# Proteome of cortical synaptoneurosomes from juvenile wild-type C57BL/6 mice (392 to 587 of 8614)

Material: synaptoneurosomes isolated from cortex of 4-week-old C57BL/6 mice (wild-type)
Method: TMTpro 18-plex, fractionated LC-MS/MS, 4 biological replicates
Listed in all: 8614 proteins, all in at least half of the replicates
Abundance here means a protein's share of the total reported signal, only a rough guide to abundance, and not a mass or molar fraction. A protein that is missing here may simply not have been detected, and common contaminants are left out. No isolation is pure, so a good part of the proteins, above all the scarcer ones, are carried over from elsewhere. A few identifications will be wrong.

Gene	Protein id	Protein name	Share (%)	Known location
Pip5k1c	O70161	Phosphatidylinositol 4-phosphate 5-kinase type-1 gamma	0.047	cell membrane and endomembrane system
Eif3a	P23116	Eukaryotic translation initiation factor 3 subunit A	0.047	cytoplasm and cytoskeleton
Mapk1	P63085	Mitogen-activated protein kinase 1	0.047	cytoplasm and cytoskeleton
Atp6v1d	P57746	V-type proton ATPase subunit D	0.047	membrane and cytoplasmic vesicle
Tubb3	Q9ERD7	Tubulin beta-3 chain	0.047	cytoplasm and cytoskeleton
Rab7a	P51150	Ras-related protein Rab-7a	0.046	cytoplasmic vesicle and phagosome membrane
Ogt	Q8CGY8	UDP-N-acetylglucosamine--peptide N-acetylglucosaminyltransferase 110 kDa subunit	0.046	cytoplasm and nucleus
Pdcd6ip	Q9WU78	Programmed cell death 6-interacting protein	0.046	cytoplasm and cytosol
Lonp1	Q8CGK3	Lon protease homolog, mitochondrial	0.046	mitochondrion
Arf1/Arf3	P84078	ADP-ribosylation factor 1	0.046	Golgi and synapse
Acaca	Q5SWU9	Acetyl-CoA carboxylase 1	0.046	cytoplasm and cytosol
Mpp2	Q9WV34	MAGUK p55 subfamily member 2	0.046	cell projection and dendrite
Tenm4	Q3UHK6	Teneurin-4	0.046	cell membrane and cell projection
Rapgef2	Q8CHG7	Rap guanine nucleotide exchange factor 2	0.046	cytoplasm and perinuclear region
Ttc7b	E9Q6P5	Tetratricopeptide repeat protein 7B	0.046	cytoplasm and cytosol
Pak1	O88643	Serine/threonine-protein kinase PAK 1	0.046	cytoplasm and cell junction
Usp5	P56399	Ubiquitin carboxyl-terminal hydrolase 5	0.046	cytoplasm and stress granule
Dld	O08749	Dihydrolipoyl dehydrogenase, mitochondrial	0.046	mitochondrion and nucleus
Psmd2	Q8VDM4	26S proteasome non-ATPase regulatory subunit 2	0.046	
Clasp1	A0A087WQ31	CLIP-associating protein 1	0.046	
Dnajc5	P60904	DnaJ homolog subfamily C member 5	0.046	cytoplasm and cytosol
Hspa2	P17156	Heat shock-related 70 kDa protein 2	0.046	cytoplasm and cytoskeleton
Snrnp200	Q6P4T2	U5 small nuclear ribonucleoprotein 200 kDa helicase	0.046	nucleus
Vamp2	P63044	Vesicle-associated membrane protein 2	0.046	cytoplasmic vesicle and secretory vesicle
Iqsec1	Q8R0S2	IQ motif and SEC7 domain-containing protein 1	0.046	cytoplasm and nucleus
Bdh1	Q80XN0	D-beta-hydroxybutyrate dehydrogenase, mitochondrial	0.045	mitochondrion
Strn	O55106	Striatin	0.045	cytoplasm and membrane
Sv2a	Q9JIS5	Synaptic vesicle glycoprotein 2A	0.045	presynapse and cytoplasmic vesicle
Ktn1	Q61595	Kinectin	0.045	endoplasmic reticulum
Dlst	Q9D2G2	Dihydrolipoyllysine-residue succinyltransferase component of 2-oxoglutarate dehydrogenase complex, mitochondrial	0.045	mitochondrion and nucleus
Nos1	Q9Z0J4	Nitric oxide synthase 1	0.045	cell membrane and sarcolemma
Clip2	Q9Z0H8	CAP-Gly domain-containing linker protein 2	0.045	cytoplasm and cytoskeleton
Adgrl1	E9Q3V9	Adhesion G protein-coupled receptor L1	0.045	
Hnrnpm	Q9D0E1	Heterogeneous nuclear ribonucleoprotein M	0.045	nucleus
Cmpk1	Q9DBP5	UMP-CMP kinase	0.045	nucleus and cytoplasm
Ppfia2	Q8BSS9	Liprin-alpha-2	0.045	cytoplasm and cell surface
Nrxn2	E9Q7X7	Neurexin-2	0.045	presynaptic cell membrane
Syt7	A0A498WGM0	Synaptotagmin-7	0.044	
Agl	F8VPN4	Glycogen debranching enzyme	0.044	
Htt	P42859	Huntingtin	0.044	cytoplasm and nucleus
Dpp10	Q6NXK7	Inactive dipeptidyl peptidase 10	0.044	cell membrane
Cttn	Q60598	Src substrate cortactin	0.044	cytoplasm and cytoskeleton
Gstm1	P10649	Glutathione S-transferase Mu 1	0.044	cytoplasm
Arhgef2	Q60875	Rho guanine nucleotide exchange factor 2	0.044	cytoplasm and cytoskeleton
Ndufa9	Q9DC69	NADH dehydrogenase [ubiquinone] 1 alpha subcomplex subunit 9, mitochondrial	0.044	mitochondrion
Negr1	Q80Z24	Neuronal growth regulator 1	0.044	cell membrane
Eps15l1	Q60902	Epidermal growth factor receptor substrate 15-like 1	0.044	cell membrane and nucleus
Lancl2	Q9JJK2	LanC-like protein 2	0.044	nucleus and cytoplasm
Pls3	Q99K51	Plastin-3	0.044	cytoplasm
Vdac2	Q60930	Non-selective voltage-gated ion channel VDAC2	0.044	mitochondrion and membrane
Napg	Q9CWZ7	Gamma-soluble NSF attachment protein	0.044	membrane and Golgi
Cep170	Q6A065	Centrosomal protein of 170 kDa	0.044	cytoplasm and cytoskeleton
Gphn	A0JNY3	Gephyrin	0.044	
Map4	P27546	Microtubule-associated protein 4	0.044	cytoplasm and cytoskeleton
Cul5	Q9D5V5	Cullin-5	0.044	nucleus
Dlgap3	Q6PFD5	Disks large-associated protein 3	0.043	cell membrane and postsynaptic density
Eea1	Q8BL66	Early endosome antigen 1	0.043	cytoplasm and early endosome membrane
Ywhah	P68510	14-3-3 protein eta	0.043	cytoplasm
Cct7	P80313	T-complex protein 1 subunit eta	0.043	cytoplasm
Robo2	Q7TPD3	Roundabout homolog 2	0.043	membrane
Pcmt1	P23506	Protein-L-isoaspartate(D-aspartate) O-methyltransferase	0.043	cytoplasm and cytosol
Acat1	Q8QZT1	Acetyl-CoA acetyltransferase, mitochondrial	0.043	mitochondrion
Tjp1	B9EHJ3	Zona occludens protein 1	0.043	
Septin9	Q80UG5	Septin-9	0.043	cytoplasm and cytoskeleton
Slc3a2	P10852	Amino acid transporter heavy chain SLC3A2	0.043	apical cell membrane and cell membrane
Cct2	P80314	T-complex protein 1 subunit beta	0.043	cytoplasm
Pacs1	Q8K212	Phosphofurin acidic cluster sorting protein 1	0.042	Golgi
Macroh2a2	Q8CCK0	Core histone macro-H2A.2	0.042	nucleus and chromosome
Ddx39b	Q9Z1N5	Spliceosome RNA helicase Ddx39b	0.042	nucleus and cytoplasm
Mycbp2	Q7TPH6	E3 ubiquitin-protein ligase MYCBP2	0.042	nucleus and cell projection
Prdx5	P99029	Peroxiredoxin-5, mitochondrial	0.042	mitochondrion and cytoplasm
Prpf8	Q99PV0	Pre-mRNA-processing-splicing factor 8	0.042	nucleus
Cplx2	P84086	Complexin-2	0.042	cytoplasm and cytosol
Cct8	P42932	T-complex protein 1 subunit theta	0.042	cytoplasm and cytoskeleton
Ube2o	Q6ZPJ3	(E3-independent) E2 ubiquitin-conjugating enzyme UBE2O	0.042	cytoplasm and nucleus
Ntm	Q99PJ0	Neurotrimin	0.042	cell membrane
Usp7	Q6A4J8	Ubiquitin carboxyl-terminal hydrolase 7	0.042	nucleus and cytoplasm
Kpnb1	P70168	Importin subunit beta-1	0.042	cytoplasm and nucleus
Nrxn3	Q6P9K9	Neurexin-3	0.042	presynaptic cell membrane
Pcdh1	F7BJK1	Protocadherin 1	0.042	
Erc1	Q99MI1	ELKS/Rab6-interacting/CAST family member 1	0.042	cytoplasm and cytoskeleton
Pitpna	P53810	Phosphatidylinositol transfer protein alpha isoform	0.042	cytoplasm and nucleus
Prep	Q9QUR6	Prolyl endopeptidase	0.042	cytoplasm
Rbmxl1	Q91VM5	RNA binding motif protein, X-linked-like-1	0.042	nucleus
Eef1a2	P62631	Elongation factor 1-alpha 2	0.042	endoplasmic reticulum
Ganab	Q8BHN3	Neutral alpha-glucosidase AB	0.041	endoplasmic reticulum and Golgi
Cyc1	Q9D0M3	Cytochrome c1, heme protein, mitochondrial	0.041	mitochondrion
Ap1b1	O35643	AP-1 complex subunit beta-1	0.041	cytoplasmic vesicle and clathrin-coated vesicle membrane
Ywhag	P61982	14-3-3 protein gamma	0.041	cytoplasm and cytosol
Hip1r	Q9JKY5	Huntingtin-interacting protein 1-related protein	0.041	cytoplasm and perinuclear region
Prkar2b	P31324	cAMP-dependent protein kinase type II-beta regulatory subunit	0.041	cytoplasm and cell membrane
Psd3	Q2PFD7	PH and SEC7 domain-containing protein 3	0.041	cell membrane and cell projection
Hpcal1	P62748	Hippocalcin-like protein 1	0.041	membrane
Ppid	Q9CR16	Peptidyl-prolyl cis-trans isomerase D	0.041	cytoplasm and nucleus
Vps35	Q9EQH3	Vacuolar protein sorting-associated protein 35	0.041	cytoplasm and membrane
Cacna1a	P97445	Voltage-dependent P/Q-type calcium channel subunit alpha-1A	0.041	cell membrane
Cul3	Q9JLV5	Cullin-3	0.041	nucleus and Golgi
Cap1	P40124	Adenylyl cyclase-associated protein 1	0.041	cell membrane
Prdx2	Q61171	Peroxiredoxin-2	0.04	cytoplasm
Sacs	Q9JLC8	Sacsin	0.04	cytoplasm
Ppp1r9b	Q6R891	Neurabin-2	0.04	cytoplasm and cytoskeleton
Atp5c1	A2AKU9	ATP synthase subunit gamma	0.04	
H1-3	P43277	Histone H1.3	0.04	nucleus and chromosome
Aldh5a1	Q8BWF0	Succinate-semialdehyde dehydrogenase, mitochondrial	0.04	mitochondrion
Mark2	Q05512	Serine/threonine-protein kinase MARK2	0.04	cell membrane and lateral cell membrane
Ppib	P24369	Peptidyl-prolyl cis-trans isomerase B	0.04	endoplasmic reticulum and melanosome
Grm5	Q3UVX5	Metabotropic glutamate receptor 5	0.04	cell membrane
Arhgap32	Q811P8	Rho GTPase-activating protein 32	0.04	postsynaptic density and cell projection
Rasal1	Q9Z268	RasGAP-activating-like protein 1	0.04	
Dmtn	Q9WV69	Dematin	0.04	cytoplasm and cytosol
Phyhipl	Q8BGT8	Phytanoyl-CoA hydroxylase-interacting protein-like	0.04	
Gnaz	O70443	Guanine nucleotide-binding protein G(z) subunit alpha	0.04	membrane
Srgap3	Q812A2	SLIT-ROBO Rho GTPase-activating protein 3	0.04	
Gatd3	Q9D172	Glutamine amidotransferase-like class 1 domain-containing protein 3, mitochondrial	0.04	mitochondrion
Pgm2l1	Q8CAA7	Glucose 1,6-bisphosphate synthase	0.04	cytoplasm and cytosol
Agap2	Q3UHD9	Arf-GAP with GTPase, ANK repeat and PH domain-containing protein 2	0.04	cytoplasm and nucleus
Prdx1	P35700	Peroxiredoxin-1	0.04	cytoplasm
Cnksr2	Q80YA9	Connector enhancer of kinase suppressor of ras 2	0.04	cytoplasm and membrane
Add3	Q9QYB5	Gamma-adducin	0.04	cytoplasm and cytoskeleton
Myo1d	Q5SYD0	Unconventional myosin-Id	0.04	cytoplasm and perikaryon
Vapa	Q9WV55	Vesicle-associated membrane protein-associated protein A	0.039	endoplasmic reticulum and cell membrane
Matr3	Q8K310	Matrin-3	0.039	nucleus
Nt5dc3	Q3UHB1	5'-nucleotidase domain-containing protein 3	0.039	
Hspe1	Q64433	10 kDa heat shock protein, mitochondrial	0.039	mitochondrion
Mink1	Q9JM52	Misshapen-like kinase 1	0.039	cytoplasm and postsynaptic density
Aldh1a1	P24549	Aldehyde dehydrogenase 1A1	0.039	cytoplasm and cytosol
Ddb1	Q3U1J4	DNA damage-binding protein 1	0.039	cytoplasm and nucleus
Actr1b	Q8R5C5	Beta-centractin	0.039	cytoplasm and cytoskeleton
Cox5b	P19536	Cytochrome c oxidase subunit 5B, mitochondrial	0.039	mitochondrion
Pdia4	P08003	Protein disulfide-isomerase A4	0.039	endoplasmic reticulum and melanosome
Slc6a1	P31648	Sodium- and chloride-dependent GABA transporter 1	0.039	cell membrane and presynapse
Phb1	P67778	Prohibitin 1	0.039	mitochondrion and nucleus
Relch	Q148V7	RAB11-binding protein RELCH	0.039	recycling endosome and Golgi
Pitrm1	Q8K411	Presequence protease, mitochondrial	0.039	mitochondrion
Cyrib	Q921M7	CYFIP-related Rac1 interactor B	0.039	membrane and mitochondrion
Napa	Q9DB05	Alpha-soluble NSF attachment protein	0.039	cell membrane
Arpc1a	Q9R0Q6	Actin-related protein 2/3 complex subunit 1A	0.039	cytoplasm and cytoskeleton
Arhgap21	Q6DFV3	Rho GTPase-activating protein 21	0.039	Golgi and cell junction
Aco1	P28271	Cytoplasmic aconitate hydratase	0.039	cytoplasm and cytosol
H3c2/H3c1	P84228	Histone H3.2	0.039	nucleus and chromosome
Crocc	Q8CJ40	Rootletin	0.039	cytoplasm and cytoskeleton
Uqcrfs1	Q9CR68	Cytochrome b-c1 complex subunit Rieske, mitochondrial	0.039	mitochondrion
Kif2a	P28740	Kinesin-like protein KIF2A	0.039	cytoplasm and cytoskeleton
Adcy5	P84309	Adenylate cyclase type 5	0.038	cell membrane and cell projection
Ptprz1	B9EKR1	Receptor-type tyrosine-protein phosphatase zeta	0.038	cell membrane and secreted
Adcy9	P51830	Adenylate cyclase type 9	0.038	cell membrane
Mtcl3	Q6NZL0	Microtubule cross-linking factor 3	0.038	membrane
Wdfy3	Q6VNB8	WD repeat and FYVE domain-containing protein 3	0.038	nucleus and cytoplasm
Pebp1	P70296	Phosphatidylethanolamine-binding protein 1	0.038	cytoplasm
Coro2b	Q8BH44	Coronin-2B	0.038	cytoplasm and cytoskeleton
Por	P37040	NADPH--cytochrome P450 reductase	0.038	endoplasmic reticulum
Uqcrc1	Q9CZ13	Cytochrome b-c1 complex subunit 1, mitochondrial	0.038	mitochondrion
Cpe	Q00493	Carboxypeptidase E	0.038	cytoplasmic vesicle and secretory vesicle
Cops4	O88544	COP9 signalosome complex subunit 4	0.038	cytoplasm and nucleus
Prkce	P16054	Protein kinase C epsilon type	0.038	cytoplasm and cytoskeleton
Gng2	P63213	Guanine nucleotide-binding protein G(I)/G(S)/G(O) subunit gamma-2	0.038	cell membrane
Gabbr2	Q80T41	Gamma-aminobutyric acid type B receptor subunit 2	0.038	cell membrane and postsynaptic cell membrane
Pfkl	P12382	ATP-dependent 6-phosphofructokinase, liver type	0.038	cytoplasm
Psmd11	Q8BG32	26S proteasome non-ATPase regulatory subunit 11	0.038	
Cep170b	Q80U49	Centrosomal protein of 170 kDa protein B	0.038	cytoplasm and cytoskeleton
Flna	Q8BTM8	Filamin-A	0.038	cytoplasm and cell cortex
Pabpc1	P29341	Polyadenylate-binding protein 1	0.038	cytoplasm and stress granule
Atcay	Q8BHE3	Caytaxin	0.037	cell projection and axon
Mthfd1l	Q3V3R1	Monofunctional C1-tetrahydrofolate synthase, mitochondrial	0.037	mitochondrion
Ttyh1	Q9D3A9	Protein tweety homolog 1	0.037	cell membrane
Gnaq	P21279	Guanine nucleotide-binding protein G(q) subunit alpha	0.037	cell membrane and Golgi
Akap5	D3YVF0	A-kinase anchor protein 5	0.037	postsynaptic recycling endosome membrane and cell projection
Cadm2	Q8BLQ9	Cell adhesion molecule 2	0.037	cell membrane and synapse
Klc1	O88447	Kinesin light chain 1	0.037	cell projection and growth cone
Cct4	P80315	T-complex protein 1 subunit delta	0.037	cytoplasm and melanosome
Tmod2	Q9JKK7	Tropomodulin-2	0.037	cytoplasm and cytoskeleton
Pdhx	Q8BKZ9	Pyruvate dehydrogenase protein X component, mitochondrial	0.037	mitochondrion
Vwa8	Q8CC88	von Willebrand factor A domain-containing protein 8	0.037	mitochondrion
Bcas1	Q80YN3	Breast carcinoma-amplified sequence 1 homolog	0.037	cytoplasm
Arhgap1	A2AH25	Rho GTPase activating protein 1	0.037	
Brsk1	Q5RJI5	Serine/threonine-protein kinase BRSK1	0.037	cytoplasm and nucleus
Icam5	Q60625	Intercellular adhesion molecule 5	0.037	membrane
Nherf1	P70441	Na(+)/H(+) exchange regulatory cofactor NHE-RF1	0.037	cytoplasm and apical cell membrane
Slc25a23	Q6GQS1	Mitochondrial adenyl nucleotide antiporter SLC25A23	0.037	mitochondrion
Ndufa12	Q7TMF3	NADH dehydrogenase [ubiquinone] 1 alpha subcomplex subunit 12	0.037	mitochondrion
Lmo7	E9PYI7	LIM domain only 7	0.037	
Aldh2	P47738	Aldehyde dehydrogenase, mitochondrial	0.037	mitochondrion
Gnai2	P08752	Guanine nucleotide-binding protein G(i) subunit alpha-2	0.037	cytoplasm and cytoskeleton
Uggt1	Q6P5E4	UDP-glucose:glycoprotein glucosyltransferase 1	0.036	endoplasmic reticulum
Phb2	O35129	Prohibitin-2	0.036	mitochondrion and cytoplasm
Numa1	E9Q7G0	Nuclear mitotic apparatus protein 1	0.036	nucleus and nucleoplasm
Ddx1	Q91VR5	ATP-dependent RNA helicase DDX1	0.036	nucleus and cytoplasm
Homer1	Q9Z2Y3	Homer protein homolog 1	0.036	cytoplasm and postsynaptic density
Ppp2r2a	Q6P1F6	Serine/threonine-protein phosphatase 2A 55 kDa regulatory subunit B alpha isoform	0.036	
Dock4	P59764	Dedicator of cytokinesis protein 4	0.036	cell membrane and cytoplasm
Ndufv1	Q91YT0	NADH dehydrogenase [ubiquinone] flavoprotein 1, mitochondrial	0.036	mitochondrion
Cacna1e	Q61290	Voltage-dependent R-type calcium channel subunit alpha-1E	0.036	membrane
Slc25a22	Q9D6M3	Mitochondrial glutamate carrier 1	0.036	mitochondrion
Aldh6a1	Q9EQ20	Methylmalonate-semialdehyde/malonate-semialdehyde dehydrogenase [acylating], mitochondrial	0.036	mitochondrion
Rab2a	P53994	Ras-related protein Rab-2A	0.036	endoplasmic reticulum and melanosome
Grin2a	P35436	Glutamate receptor ionotropic, NMDA 2A	0.036	cell projection and dendritic spine